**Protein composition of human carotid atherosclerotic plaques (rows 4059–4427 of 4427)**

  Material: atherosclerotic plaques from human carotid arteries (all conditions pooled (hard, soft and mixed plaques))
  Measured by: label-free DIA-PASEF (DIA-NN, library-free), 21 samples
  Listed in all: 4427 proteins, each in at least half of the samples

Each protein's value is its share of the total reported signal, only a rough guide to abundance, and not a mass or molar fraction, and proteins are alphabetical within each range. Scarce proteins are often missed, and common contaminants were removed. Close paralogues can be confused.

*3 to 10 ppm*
AAK1 (AP2-associated protein kinase 1); AASS (Alpha-aminoadipic semialdehyde synthase, mitochondrial); ABCB10 (ATP-binding cassette sub-family B member 10, mitochondrial); ABCB6 (ATP-binding cassette sub-family B member 6); ABLIM2 (Actin-binding LIM protein 2); ABRACL (Costars family protein ABRACL); ADAMTS1 (A disintegrin and metalloproteinase with thrombospondin motifs 1); ADAMTS4 (A disintegrin and metalloproteinase with thrombospondin motifs 4); ADAMTSL5 (ADAMTS-like protein 5); ADARB1 (Double-stranded RNA-specific editase 1); ADGRF5 (Adhesion G protein-coupled receptor F5); ADPGK (ADP-dependent glucokinase); AGAP3 (Arf-GAP with GTPase, ANK repeat and PH domain-containing protein 3); AGFG1 (Arf-GAP domain and FG repeat-containing protein 1); AHR (Aryl hydrocarbon receptor); AKAP11 (A-kinase anchor protein 11); ALOX15B (Polyunsaturated fatty acid lipoxygenase ALOX15B); ANAPC5 (Anaphase-promoting complex subunit 5); ANKHD1 (Ankyrin repeat and KH domain-containing protein 1).
ANKRD22 (Ankyrin repeat domain-containing protein 22); AP1S1 (AP-1 complex subunit sigma-1A); AP3M2/AP3M1 (AP-3 complex subunit mu-2); AP5B1 (AP-5 complex subunit beta-1); APAF1 (Apoptotic protease-activating factor 1); ARFGAP2 (ADP-ribosylation factor GTPase-activating protein 2); ARFGEF1 (Brefeldin A-inhibited guanine nucleotide-exchange protein 1); ARFRP1 (ADP-ribosylation factor-related protein 1); ARHGAP6 (Rho GTPase-activating protein 6); ARHGEF10 (Rho guanine nucleotide exchange factor 10); ARIH2 (E3 ubiquitin-protein ligase ARIH2); ARMC9 (LisH domain-containing protein ARMC9); ARMCX2 (Armadillo repeat-containing X-linked protein 2); ATG5 (Autophagy protein 5); ATG9A (Autophagy-related protein 9A); ATM (Serine-protein kinase ATM); ATP7A (Copper-transporting ATPase 1); B3GALNT1 (UDP-GalNAc:beta-1,3-N-acetylgalactosaminyltransferase 1); B3GNT2 (N-acetyllactosaminide beta-1,3-N-acetylglucosaminyltransferase 2).
BBS1 (BBSome complex member BBS1); BCR/ABR (Breakpoint cluster region protein); BMP2K (BMP-2-inducible protein kinase); BNIP1 (Vesicle transport protein SEC20); BRCC3 (Lys-63-specific deubiquitinase BRCC36); BRD4 (Bromodomain-containing protein 4); C1QTNF1 (Complement C1q tumor necrosis factor-related protein 1); C2CD5 (C2 domain-containing protein 5); CA12 (Carbonic anhydrase 12); CA5B (Carbonic anhydrase 5B, mitochondrial); CCDC50 (Coiled-coil domain-containing protein 50); CCDC88A (Girdin); CCNYL1 (Cyclin-Y-like protein 1); CD180 (CD180 antigen); CD58 (Lymphocyte function-associated antigen 3); CDK2 (Cyclin-dependent kinase 2); CDKN2A (Cyclin-dependent kinase inhibitor 2A); CDKN2AIPNL (CDKN2AIP N-terminal-like protein); CEACAM1 (Cell adhesion molecule CEACAM1).
CELSR1 (Cadherin EGF LAG seven-pass G-type receptor 1); CERS2 (Ceramide synthase 2); CFAP410 (Cilia- and flagella-associated protein 410); CHMP2B (Charged multivesicular body protein 2b); CHMP7 (Charged multivesicular body protein 7); CHST12 (Carbohydrate sulfotransferase 12); CHST3 (Carbohydrate sulfotransferase 3); CHST6 (Carbohydrate sulfotransferase 6); CIB1 (Calcium and integrin-binding protein 1); CNNM4 (Metal transporter CNNM4); CNTN4 (Contactin-4); COG4 (Conserved oligomeric Golgi complex subunit 4); COL11A2 (Collagen alpha-2(XI) chain); COMMD1 (COMM domain-containing protein 1); COPS7B (COP9 signalosome complex subunit 7b); CPE (Carboxypeptidase E); CPED1 (Cadherin-like and PC-esterase domain-containing protein 1); CPSF2 (Cleavage and polyadenylation specificity factor subunit 2); CROCC (Rootletin).
CSF1 (Macrophage colony-stimulating factor 1); CTF1 (Cardiotrophin-1); CTIF (CBP80/20-dependent translation initiation factor); CTTNBP2NL (CTTNBP2 N-terminal-like protein); CUX1 (Homeobox protein cut-like 1); CYP4F3 (Cytochrome P450 4F3); CYP7B1 (Cytochrome P450 7B1); DAAM1 (Disheveled-associated activator of morphogenesis 1); DCAF1 (DDB1- and CUL4-associated factor 1); DCK (Deoxycytidine kinase); DCLK1 (Serine/threonine-protein kinase DCLK1); DDX24 (ATP-dependent RNA helicase DDX24); DDX60 (Probable ATP-dependent RNA helicase DDX60); DHRS11 (Dehydrogenase/reductase SDR family member 11); DHRS9 (Dehydrogenase/reductase SDR family member 9); DHRSX (Polyprenol dehydrogenase); DHX16 (Pre-mRNA-splicing factor ATP-dependent RNA helicase DHX16); DHX38 (Pre-mRNA-splicing factor ATP-dependent RNA helicase PRP16); DHX8 (ATP-dependent RNA helicase DHX8).
DMPK (Myotonin-protein kinase); DMXL2 (DmX-like protein 2); DNAJB12 (DnaJ homolog subfamily B member 12); DNAJC17 (DnaJ homolog subfamily C member 17); DNAJC19 (Mitochondrial import inner membrane translocase subunit TIM14); DOCK4 (Dedicator of cytokinesis protein 4); ENTPD5 (Nucleoside diphosphate phosphatase ENTPD5); ERGIC3 (Endoplasmic reticulum-Golgi intermediate compartment protein 3); EXOSC10 (Exosome complex component 10); EXOSC2 (Exosome complex component RRP4); FAIM (Fas apoptotic inhibitory molecule 1); FAM120B (Constitutive coactivator of peroxisome proliferator-activated receptor gamma); FAM8A1 (Protein FAM8A1); FAM98A (Protein FAM98A); FARP2 (FERM, ARHGEF and pleckstrin domain-containing protein 2); FAT4 (Protocadherin Fat 4); FBXO3 (F-box only protein 3); FCAR (Immunoglobulin alpha Fc receptor); FCHSD2 (F-BAR and double SH3 domains protein 2).
FCRL5 (Fc receptor-like protein 5); FCSK (L-fucose kinase); FES (Tyrosine-protein kinase Fes/Fps); FGD2 (FYVE, RhoGEF and PH domain-containing protein 2); FGFR1 (Fibroblast growth factor receptor 1); FIG4 (Polyphosphoinositide phosphatase); FMNL2 (Formin-like protein 2); FNDC3B (Fibronectin type III domain-containing protein 3B); FNTB (Protein farnesyltransferase subunit beta); FRY (Protein furry homolog); FYB1 (FYN-binding protein 1); GDE1 (Glycerophosphodiester phosphodiesterase 1); GEMIN5 (Gem-associated protein 5); GIMAP7 (GTPase IMAP family member 7); GIMAP8 (GTPase IMAP family member 8); GLMN (Glomulin); GOLGA2 (Golgin subfamily A member 2); GOLM2 (Protein GOLM2); GOPC (Golgi-associated PDZ and coiled-coil motif-containing protein).
GOSR1 (Golgi SNAP receptor complex member 1); HDAC5 (Histone deacetylase 5); HEATR5B (HEAT repeat-containing protein 5B); HEATR6 (HEAT repeat-containing protein 6); HEMK2 (Methyltransferase HEMK2); HLA-DMB (HLA class II histocompatibility antigen, DM beta chain); HSD17B8 ((3R)-3-hydroxyacyl-CoA dehydrogenase); HSPB2 (Heat shock protein beta-2); HTRA3 (Serine protease HTRA3); HTRA4 (Serine protease HTRA4); IFITM3 (Interferon-induced transmembrane protein 3); IGHV2-5 (Immunoglobulin heavy variable 2-5); IGKV2D-30/IGKV2-30 (Immunoglobulin kappa variable 2D-30); ILKAP (Integrin-linked kinase-associated serine/threonine phosphatase 2C); INTS11 (Integrator complex subunit 11); IPO11 (Importin-11); IPO8 (Importin-8); IRAK4 (Interleukin-1 receptor-associated kinase 4); IRF2BPL (Probable E3 ubiquitin-protein ligase IRF2BPL).
ITFG1 (T-cell immunomodulatory protein); ITGA9 (Integrin alpha-9); KANK1 (KN motif and ankyrin repeat domain-containing protein 1); KCNMB1 (Calcium-activated potassium channel subunit beta-1); KCTD21 (BTB/POZ domain-containing protein KCTD21); KIFBP (KIF-binding protein); KMO (Kynurenine 3-monooxygenase); KPNA2 (Importin subunit alpha-1); KXD1 (KxDL motif-containing protein 1); LACC1 (Purine nucleoside phosphorylase LACC1); LCLAT1 (Lysocardiolipin acyltransferase 1); LDLRAP1 (Low density lipoprotein receptor adapter protein 1); LGI1 (Leucine-rich glioma-inactivated protein 1); LILRA6 (Leukocyte immunoglobulin-like receptor subfamily A member 6); LLGL1 (Lethal(2) giant larvae protein homolog 1); LPGAT1 (Acyl-CoA:lysophosphatidylglycerol acyltransferase 1); LRRK2 (Leucine-rich repeat serine/threonine-protein kinase 2); LSM12 (Protein LSM12); MAP3K6 (Mitogen-activated protein kinase kinase kinase 6).
MAP3K7 (Mitogen-activated protein kinase kinase kinase 7); MAPKAP1 (Target of rapamycin complex 2 subunit MAPKAP1); MARK3 (MAP/microtubule affinity-regulating kinase 3); MATN3 (Matrilin-3); MAVS (Mitochondrial antiviral-signaling protein); MCCC1 (Methylcrotonoyl-CoA carboxylase subunit alpha, mitochondrial); MED23 (Mediator of RNA polymerase II transcription subunit 23); MELTF (Melanotransferrin); METAP1 (Methionine aminopeptidase 1); MFN1 (Mitofusin-1); MGAT5 (Alpha-1,6-mannosylglycoprotein 6-beta-N-acetylglucosaminyltransferase A); Mgu (Uroporphyrinogen-III synthase); MICOS13 (MICOS complex subunit MIC13); MICU1 (Calcium uptake protein 1, mitochondrial); MID1 (E3 ubiquitin-protein ligase Midline-1); MIF4GD (MIF4G domain-containing protein); MLKL (Mixed lineage kinase domain-like protein); MMAB (Corrinoid adenosyltransferase MMAB); MMP11 (Stromelysin-3).
MOCS1 (Molybdenum cofactor biosynthesis protein 1); MON1B (Vacuolar fusion protein MON1 homolog B); MRPL19 (Large ribosomal subunit protein bL19m); MRPL23 (Large ribosomal subunit protein uL23m); MRPL9 (Large ribosomal subunit protein bL9m); MRPS22 (Small ribosomal subunit protein mS22); MRPS31 (Small ribosomal subunit protein mS31); MRPS6 (Small ribosomal subunit protein bS6m); MSI2 (RNA-binding protein Musashi homolog 2); MSRA (Mitochondrial peptide methionine sulfoxide reductase); MTFR1L (Mitochondrial fission regulator 1-like); MTMR14 (Phosphatidylinositol-3,5-bisphosphate 3-phosphatase MTMR14); MTSS1 (Protein MTSS 1); MYO5C/MYO5B/MYO5A (Unconventional myosin-Vc); NAIP (Baculoviral IAP repeat-containing protein 1); NELFA (Negative elongation factor A); NEMF (Ribosome quality control complex subunit NEMF); NFIX (Nuclear factor 1 X-type); NGLY1 (Peptide-N(4)-(N-acetyl-beta-glucosaminyl)asparagine amidase).
NHERF2 (Na(+)/H(+) exchange regulatory cofactor NHE-RF2); NHLRC3 (NHL repeat-containing protein 3); NINJ1 (Ninjurin-1); NLRC4 (NLR family CARD domain-containing protein 4); NOP9 (Nucleolar protein 9); NPR1 (Atrial natriuretic peptide receptor 1); NPR2 (Atrial natriuretic peptide receptor 2); NR2F2 (COUP transcription factor 2); NRDC (Nardilysin); NSMAF (Protein FAN); NT5DC3 (5'-nucleotidase domain-containing protein 3); NUBPL (Iron-sulfur cluster transfer protein NUBPL); OCC1 (Overexpressed in colon carcinoma 1 protein); OTUD6B (Deubiquitinase OTUD6B); P3H4 (Endoplasmic reticulum protein SC65); PADI2 (Protein-arginine deiminase type-2); PAF1 (RNA polymerase II-associated factor 1 homolog); PANK2 (Pantothenate kinase 2, mitochondrial); PCDH1 (Protocadherin-1).
PCDH10 (Protocadherin-10); PDCD11 (Protein RRP5 homolog); PDGFRA (Platelet-derived growth factor receptor alpha); PHIP (PH-interacting protein); PIK3CA (Phosphatidylinositol 4,5-bisphosphate 3-kinase catalytic subunit alpha isoform); PIK3CD (Phosphatidylinositol 4,5-bisphosphate 3-kinase catalytic subunit delta isoform); PILRA (Paired immunoglobulin-like type 2 receptor alpha); PIP4K2B (Phosphatidylinositol 5-phosphate 4-kinase type-2 beta); PKD2 (Polycystin-2); PLA1A (Phospholipase A1 member A); PLAU (Urokinase-type plasminogen activator); PLD2 (Phospholipase D2); PLEKHM2 (Pleckstrin homology domain-containing family M member 2); PLXNA1 (Plexin-A1); PLXNB1 (Plexin-B1); PNN (Pinin); POLDIP3 (Polymerase delta-interacting protein 3); POLR1C (DNA-directed RNA polymerases I and III subunit RPAC1); POLR2G (DNA-directed RNA polymerase II subunit RPB7).
PPP2R1B (Serine/threonine-protein phosphatase 2A 65 kDa regulatory subunit A beta isoform); PPP6R3 (Serine/threonine-protein phosphatase 6 regulatory subunit 3); PRKAA2/PRKAA1 (5'-AMP-activated protein kinase catalytic subunit alpha-2); PRKAB2 (5'-AMP-activated protein kinase subunit beta-2); PRKD2 (Serine/threonine-protein kinase D2); PRORP (Mitochondrial ribonuclease P catalytic subunit); PRPF38A (Pre-mRNA-splicing factor 38A); PRRX1 (Paired mesoderm homeobox protein 1); PTBP3/PTBP1 (Polypyrimidine tract-binding protein 3); PTCD3 (Small ribosomal subunit protein mS39); PTPN7 (Tyrosine-protein phosphatase non-receptor type 7); PTPRF (Receptor-type tyrosine-protein phosphatase F); PTPRS (Receptor-type tyrosine-protein phosphatase S); PVR (Poliovirus receptor); PXDC1 (PX domain-containing protein 1); PYCR2 (Pyrroline-5-carboxylate reductase 2); PYCR3 (Pyrroline-5-carboxylate reductase 3); RAB24 (Ras-related protein Rab-24); RAB3GAP1 (Rab3 GTPase-activating protein catalytic subunit).
RAB7B (Ras-related protein Rab-7b); RABEP2 (Rab GTPase-binding effector protein 2); RANBP3 (Ran-binding protein 3); RANBP9 (Ran-binding protein 9); RASGRP2 (RAS guanyl-releasing protein 2); RAVER1 (Ribonucleoprotein PTB-binding 1); RBBP7 (Histone-binding protein RBBP7); RBM12 (RNA-binding protein 12); RBMXL1 (RNA binding motif protein, X-linked-like-1); RDH13 (Retinol dehydrogenase 13); REPS1 (RalBP1-associated Eps domain-containing protein 1); RGN (Regucalcin); RGS10 (Regulator of G-protein signaling 10); RIDA (2-iminobutanoate/2-iminopropanoate deaminase); RMC1 (Regulator of MON1-CCZ1 complex); RMDN2 (Regulator of microtubule dynamics protein 2); ROR1 (Inactive tyrosine-protein kinase transmembrane receptor ROR1); RPL37A (Large ribosomal subunit protein eL43); RUSF1 (RUS family member 1).
SAP30BP (SAP30-binding protein); SCAMP1 (Secretory carrier-associated membrane protein 1); SCRN2 (Secernin-2); SDF2L1 (Stromal cell-derived factor 2-like protein 1); SELENOF (Selenoprotein F); SELENOT (Thioredoxin reductase-like selenoprotein T); SEPTIN1 (Septin-1); SERPINB10 (Serpin B10); SESTD1 (SEC14 domain and spectrin repeat-containing protein 1); SGK3 (Serine/threonine-protein kinase Sgk3); SHPK (Sedoheptulokinase); SLC16A1 (Monocarboxylate transporter 1); SLC26A2 (Sulfate transporter); SLC30A7 (Zinc transporter 7); SLC4A2 (Anion exchange protein 2); SMAD1 (Mothers against decapentaplegic homolog 1); SMPD4 (Sphingomyelin phosphodiesterase 4); SNX7 (Sorting nexin-7); SOWAHC (Ankyrin repeat domain-containing protein SOWAHC).
SPART (Spartin); SSPN (Sarcospan); STBD1 (Starch-binding domain-containing protein 1); STK11IP (Serine/threonine-protein kinase 11-interacting protein); STK39 (STE20/SPS1-related proline-alanine-rich protein kinase); STX11 (Syntaxin-11); STX16 (Syntaxin-16); SYMPK (Symplekin); TAPBPL (Tapasin-related protein); TBC1D23 (TBC1 domain family member 23); TBCK (TBC domain-containing protein kinase-like protein); TEP1 (Telomerase protein component 1); TEX10 (Testis-expressed protein 10); THOC2 (THO complex subunit 2); TIMM8A (Mitochondrial import inner membrane translocase subunit Tim8 A); TM9SF1 (Transmembrane 9 superfamily member 1); TMEM35B (Transmembrane protein 35B); TMX2 (Thioredoxin-related transmembrane protein 2); TP53BP1 (TP53-binding protein 1).
TPD52L1 (Tumor protein D53); TRAPPC9 (Trafficking protein particle complex subunit 9); TRIM32 (E3 ubiquitin-protein ligase TRIM32); TRIM56 (E3 ubiquitin-protein ligase TRIM56); TRPM4 (Transient receptor potential cation channel subfamily M member 4); TSC2 (Tuberin); TSC22D4 (TSC22 domain family protein 4); UBQLN1 (Ubiquilin-1); UNC13D (Protein unc-13 homolog D); USP4 (Ubiquitin carboxyl-terminal hydrolase 4); USP8 (Ubiquitin carboxyl-terminal hydrolase 8); VPS8 (Vacuolar protein sorting-associated protein 8 homolog); VWA8 (von Willebrand factor A domain-containing protein 8); WBP11 (WW domain-binding protein 11); WDR43 (WD repeat-containing protein 43); WDR7 (WD repeat-containing protein 7); WDR77 (Methylosome protein WDR77); WNK1 (Serine/threonine-protein kinase WNK1); YIF1B (Protein YIF1B).
YIPF5 (Protein YIPF5); YLPM1 (YLP motif-containing protein 1); ZBTB20 (Zinc finger and BTB domain-containing protein 20); ZFYVE1 (Zinc finger FYVE domain-containing protein 1).

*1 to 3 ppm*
ACSF3 (Malonate--CoA ligase ACSF3, mitochondrial); AHCTF1 (Protein ELYS); ANKMY2 (Ankyrin repeat and MYND domain-containing protein 2); BLOC1S5 (Biogenesis of lysosome-related organelles complex 1 subunit 5); CR2 (Complement receptor type 2); CRIM1 (Cysteine-rich motor neuron 1 protein); DGKQ (Diacylglycerol kinase theta); DNAAF5 (Dynein axonemal assembly factor 5); EIF2D (Eukaryotic translation initiation factor 2D); GZMA (Granzyme A); HACE1 (E3 ubiquitin-protein ligase HACE1).
HEATR3 (HEAT repeat-containing protein 3); IFT122 (Intraflagellar transport protein 122 homolog); JAG1 (Protein jagged-1); MME (Neprilysin); POLR2M (DNA-directed RNA polymerase II subunit GRINL1A, isoforms 4/5); PSMG2 (Proteasome assembly chaperone 2); PTPRK (Receptor-type tyrosine-protein phosphatase kappa); RAB3IL1 (Guanine nucleotide exchange factor for Rab-3A); RINT1 (RAD50-interacting protein 1); SMOC1 (SPARC-related modular calcium-binding protein 1); TFPI2 (Tissue factor pathway inhibitor 2).
TLR3 (Toll-like receptor 3).